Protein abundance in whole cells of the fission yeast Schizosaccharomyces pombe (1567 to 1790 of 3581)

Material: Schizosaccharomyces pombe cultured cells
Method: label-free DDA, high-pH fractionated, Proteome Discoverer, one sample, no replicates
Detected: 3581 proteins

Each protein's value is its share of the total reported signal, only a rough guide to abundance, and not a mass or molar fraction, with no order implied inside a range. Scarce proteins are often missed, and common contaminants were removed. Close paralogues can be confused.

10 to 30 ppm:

| gene | description |
| --- | --- |
| ade5 | Phosphoribosylglycinamide formyltransferase |
| alf1 | ATPase-like fidgetin |
| alp13 | Chromatin modification-related protein eaf3 |
| apl1 | AP-2 complex subunit beta |
| apl6 | AP-3 complex subunit beta |
| apm4 | AP-2 complex subunit mu |
| app1 | Protein app1 |
| aps2 | AP-2 complex subunit sigma |
| asl1 | Alkali-sensitive linkage protein 1 |
| atm1 | Iron-sulfur clusters transporter atm1, mitochondrial |
| ats1 | N-acetyltransferase ats1 |
| bfr2 | Protein bfr2 |
| bob1 | Probable prefoldin subunit 5 |
| bun107 | UBP9-binding protein bun107 |
| bur6 | Transcription regulator complex subunit bur6 |
| caf1 | Poly(A) ribonuclease pop2 |
| cbp3 | CBP3-like protein |
| cho1 | Phosphatidyl-N-methylethanolamine N-methyltransferase |
| chr3 | Chitin synthase regulatory factor 3 |
| cip1 | RNA-binding post-transcriptional regulator cip1 |
| cki2 | Casein kinase I homolog 2 |
| cog1 | Conserved oligomeric Golgi complex subunit 1 |
| cog4 | Conserved oligomeric Golgi complex subunit 4 |
| cox7 | Cytochrome c oxidase subunit 7 |
| cul1 | Cullin-1 |
| cwf17 | Pre-mRNA-splicing factor cwf17 |
| cyk3 | cytokinesis protein 3 |
| dap1 | Cytochrome P450 regulator dap1 |
| dbp6 | ATP-dependent RNA helicase dbp6 |
| dcp2 | mRNA decapping complex subunit 2 |
| did2 | Vacuolar protein-sorting-associated protein 46 |
| doa10 | ERAD-associated E3 ubiquitin-protein ligase doa10 |
| dph5 | Diphthine methyl ester synthase |
| dpp1 | Probable diacylglycerol pyrophosphate phosphatase 1 |
| duc1 | DUF1769 family protein duc1 |
| ebp2 | Probable rRNA-processing protein ebp2 |
| efg1 | rRNA-processing protein efg1 |
| erg12 | Mevalonate kinase |
| ero12 | ERO1-like protein 2 |
| etr1 | Enoyl-[acyl-carrier-protein] reductase, mitochondrial |
| fap1 | L-pipecolate oxidase |
| gar1 | H/ACA ribonucleoprotein complex subunit gar1 |
| get1 | Protein get1 |
| ggt2 | Glutathione hydrolase proenzyme 2 |
| ght8 | Probable high-affinity hexose transporter ght8, mitochondrial |
| gld1 | Glycerol dehydrogenase 1 |
| gst3 | Glutathione S-transferase 3 |
| hac1 | 2-hydroxyacyl-CoA lyase |
| hgh1 | Protein HGH1 homolog |
| iml1 | Vacuolar membrane-associated protein iml1 |
| ipk1 | Inositol-pentakisphosphate 2-kinase |
| lea1 | U2 small nuclear ribonucleoprotein A' |
| lsm6 | LSM complex subunit lsm6 |
| ltv1 | Protein LTV1 |
| mal3 | Microtubule integrity protein mal3 |
| mcm7 | DNA replication licensing factor mcm7 |
| mcs4 | Response regulator mcs4 |
| mef1 | Elongation factor G, mitochondrial |
| mex67 | mRNA export factor mex67 |
| mis16 | Histone acetyltransferase type B subunit 2 |
| mis3 | KRR1 small subunit processome component homolog |
| mmi1 | RNA binding exosome specificity factor Mmi1 |
| mpc2 | Probable mitochondrial pyruvate carrier 2 |
| mrpl12 | Large ribosomal subunit protein bL12m |
| mrpl35 | Large ribosomal subunit protein mL38 |
| mrpl38 | Large ribosomal subunit protein uL14m |
| mrpl40 | Large ribosomal subunit protein uL24m |
| mrps9 | Small ribosomal subunit protein uS9m |
| msh2 | DNA mismatch repair protein msh2 |
| msp1 | Dynamin-like GTPase msp1, mitochondrial |
| mss116 | ATP-dependent RNA helicase mss116, mitochondrial |
| mss51 | Protein mss51 |
| mud1 | UBA domain-containing protein Mud1 |
| mug33 | Meiotically up-regulated gene 33 protein |
| mug70 | Meiotically up-regulated gene 70 protein |
| new16 | Cytochrome c oxidase subunit 6B-like protein new16 |
| nit2 | Probable hydrolase nit2 |
| noc3 | Nucleolar complex-associated protein 3 |
| nop14 | Probable nucleolar complex protein 14 |
| nop16 | Nucleolar protein 16 |
| npc2 | Phosphatidylglycerol/phosphatidylinositol transfer protein |
| nup120 | Nucleoporin nup120 |
| nup124 | Nucleoporin nup124 |
| nup132 | Nucleoporin nup132 |
| nup45 | Nucleoporin nup45 |
| nus1 | Dehydrodolichyl diphosphate synthase complex subunit nus1 |
| oca2 | Serine/threonine-protein kinase oca2 |
| och1 | Initiation-specific alpha-1,6-mannosyltransferase |
| omh1 | O-glycoside alpha-1,2-mannosyltransferase omh1 |
| pam16 | Mitochondrial import inner membrane translocase subunit tim16 |
| pdp2 | PWWP domain-containing protein2 |
| pdt1 | Manganese transporter pdt1 |
| pgp2 | tRNA N6-adenosine threonylcarbamoyltransferase |
| pi030 | Uncharacterized protein C691.05c |
| pit1 | Sporulation protein kinase pit1 |
| pka1 | cAMP-dependent protein kinase catalytic subunit |
| pnu1 | Nuclease 1, mitochondrial |
| pol3 | DNA polymerase delta catalytic subunit |
| ppk29 | Serine/threonine-protein kinase ppk29 |
| pps1 | CDP-diacylglycerol--serine O-phosphatidyltransferase |
| prp10 | U2 snRNP component prp10 |
| prp12 | Pre-mRNA-splicing factor prp12 |
| prp24 | U4/U6 snRNA-associated-splicing factor prp24 |
| prp40 | Pre-mRNA-processing protein prp40 |
| psd1 | Phosphatidylserine decarboxylase proenzyme 1, mitochondrial |
| pst3 | Paired amphipathic helix protein pst3 |
| pub3 | E3 ubiquitin-protein ligase pub3 |
| pzh1 | Serine/threonine-protein phosphatase PP-Z |
| rfc5 | Replication factor C subunit 5 |
| ria1 | Ribosome assembly protein 1 |
| rim1 | Single-stranded DNA-binding protein rim1, mitochondrial |
| rix1 | Pre-rRNA-processing protein rix1 |
| rng2 | Ras GTPase-activating-like protein rng2 |
| rpa43 | DNA-directed RNA polymerase I subunit rpa43 |
| rpc2 | DNA-directed RNA polymerase III subunit RPC2 |
| rrp15 | Ribosomal RNA-processing protein 15 |
| rrp17 | Ribosomal RNA-processing protein 17 |
| rrp4 | Exosome complex component rrp4 |
| rsm24 | Small ribosomal subunit protein mS35 |
| ryh1 | GTP-binding protein ryh1 |
| sco1 | Protein sco1 |
| sec16 | COPII coat assembly protein sec16 |
| sen1 | Helicase sen1 |
| set2 | Histone-lysine N-methyltransferase, H3 lysine-36 specific |
| shk1 | Serine/threonine-protein kinase shk1/pak1 |
| sib2 | L-ornithine N(5)-monooxygenase |
| skp1 | Suppressor of kinetochore protein 1 |
| sle1 | Eisosome protein sle1 |
| slf1 | Skb1 localization factor 1 |
| smd1 | Small nuclear ribonucleoprotein Sm D1 |
| smd3 | Small nuclear ribonucleoprotein Sm D3 |
| snx3 | Sorting nexin-3 |
| snx41 | Sorting nexin-41 |
| SPAC105.02c | Ankyrin repeat-containing protein C105.02c |
| SPAC1071.05 | Histidine protein methyltransferase 1 |
| SPAC10F6.17c | Protein phosphatase 2C homolog C10F6.17c |
| SPAC1296.01c | Phosphoacetylglucosamine mutase 2 |
| SPAC13C5.05c | Phosphoacetylglucosamine mutase 1 |
| SPAC13G7.12c | Choline kinase |
| SPAC167.05 | Uncharacterized protein C167.05 |
| SPAC1687.19c | Queuine tRNA-ribosyltransferase catalytic subunit |
| SPAC16C9.01c | Uncharacterized protein C16C9.01c |
| SPAC17G8.08c | GDT1-like protein C17G8.08c |
| SPAC17H9.07 | Uncharacterized protein C17H9.07 |
| SPAC18B11.06 | Uncharacterized protein C18B11.06 |
| SPAC1952.08c | Pyridoxamine 5'-phosphate oxidase C1952.08c homolog |
| SPAC1B2.03c | Putative fatty acid elongase 1 |
| SPAC22E12.18 | Uncharacterized protein C22E12.18 |
| SPAC24B11.08c | Uncharacterized protein C24B11.08c |
| SPAC25G10.01 | Uncharacterized RNA-binding protein C25G10.01 |
| SPAC2E11.17 | Uncharacterized protein UNK4.17 |
| SPAC2E1P5.03 | Uncharacterized J domain-containing protein C2E1P5.03 |
| SPAC2F3.11 | Putative exopolyphosphatase |
| SPAC2G11.14 | Putative transcription initiation factor TFIID 111 kDa subunit |
| SPAC30D11.11 | Uncharacterized protein C30D11.11 |
| SPAC30D11.14c | Uncharacterized protein C30D11.14c |
| SPAC3A11.13 | Probable prefoldin subunit 6 |
| SPAC3H1.02c | Uncharacterized protein C3H1.02c |
| SPAC4D7.02c | Phosphatidylglycerol phospholipase C |
| SPAC4F8.04 | Brix domain-containing protein C4F8.04 |
| SPAC57A7.07c | Uncharacterized protein C57A7.07c |
| SPAC637.06 | Uncharacterized alpha-1,2-galactosyltransferase C637.06 |
| SPAC6F6.11c | Putative pyridoxal kinase C6F6.11c |
| SPAC806.06c | Nicotinamide/nicotinic acid mononucleotide adenylyltransferase |
| SPAC8F11.08c | Uncharacterized protein C8F11.08c |
| spb1 | AdoMet-dependent rRNA methyltransferase spb1 |
| spb4 | ATP-dependent rRNA helicase spb4 |
| SPBC115.03 | Uncharacterized oxidoreductase C115.03 |
| SPBC119.12 | GRIP domain-containing protein C119.12 |
| SPBC119.15 | GPN-loop GTPase 1 |
| SPBC13E7.08c | Uncharacterized protein C13E7.08c |
| SPBC15C4.05 | Uncharacterized helicase C15C4.05 |
| SPBC1604.03c | Uncharacterized protein C1604.03c |
| SPBC16G5.07c | Uncharacterized protein C16G5.07c |
| SPBC1711.12 | Dipeptidyl-peptidase 5 |
| SPBC1773.01 | Uncharacterized WD repeat-containing protein C1773.01 |
| SPBC17D11.08 | Uncharacterized WD repeat-containing protein C17D11.08 |
| SPBC1861.05 | Pseudouridine-metabolizing bifunctional protein C1861.05 |
| SPBC211.03c | Uncharacterized protein C211.03 |
| SPBC29A10.16c | Probable cytochrome b5 1 |
| SPBC337.03 | UPF0400 protein C337.03 |
| SPBC354.04 | Uncharacterized protein C354.04 |
| SPBC365.04c | Uncharacterized RNA-binding protein C365.04c |
| SPBC365.11 | GRIP and coiled-coil domain-containing protein C365.11 |
| SPBC3B8.09 | Uncharacterized protein C3B8.09 |
| SPBC428.14 | Uncharacterized acyltransferase C428.14 |
| SPBC83.10 | UPF0620 protein C83.10 |
| SPBC887.12 | Phospholipid-transporting ATPase C887.12 |
| SPBC9B6.07 | Ribosomal RNA-processing protein 1 homolog |
| SPBP4H10.12 | UPF0303 protein P4H10.12 |
| SPBPB21E7.04c | Probable catechol O-methyltransferase 2 |
| SPCC126.12 | Protein NIF3 homolog |
| SPCC1450.03 | Uncharacterized protein C1450.03 |
| SPCC16A11.03c | UPF0652 protein C16A11.03c |
| SPCC1739.01 | Uncharacterized protein C1739.01 |
| SPCC1827.05c | Uncharacterized RNA-binding protein C1827.05c |
| SPCC1840.07c | Uncharacterized protein C1840.07c |
| SPCC4G3.13c | CUE domain-containing protein 4, mitochondrial |
| SPCC61.03 | ATP-dependent (S)-NAD(P)H-hydrate dehydratase |
| SPCC70.05c | Probable serine/threonine-protein kinase C70.05c |
| SPCP1E11.10 | Ankyrin repeat-containing protein P1E11.10 |
| spe1 | Ornithine decarboxylase |
| srp102 | Signal recognition particle receptor subunit beta |
| ssr2 | SWI/SNF and RSC complexes subunit ssr2 |
| sua5 | Threonylcarbamoyl-AMP synthase |
| sur2 | Sphingolipid C4-hydroxylase sur2 |
| taf10 | SAGA complex/transcription factor TFIID complex subunit Taf10 |
| taf12 | SAGA complex/transcription factor TFIID complex subunit Taf12 |
| taf9 | SAGA complex/transcription factor TFIID complex subunit Taf9 |
| tip1 | Tip elongation protein 1 |
| toa2 | Transcription initiation factor IIA subunit 2 |
| top1 | DNA topoisomerase 1 |
| trm732 | tRNA (32-2'-O)-methyltransferase regulator trm732 |
| tsc1 | Tuberous sclerosis 1 protein homolog |
| tyw1 | S-adenosyl-L-methionine-dependent tRNA 4-demethylwyosine synthase |
| ubr11 | E3 ubiquitin-protein ligase ubr11 |
| ubx4 | UBX domain-containing protein 4 |
| ugo1 | Mitochondrial fusion and transport protein ugo1 |
| ura2 | Probable dihydroorotase |
| utp23 | rRNA-processing protein utp23 |
| vps17 | Vacuolar protein sorting-associated protein 17 |
| vps902 | Vacuolar protein sorting-associated protein 9b |
| yme2 | Mitochondrial escape protein 2 |
| yml6 | Large ribosomal subunit protein uL4m |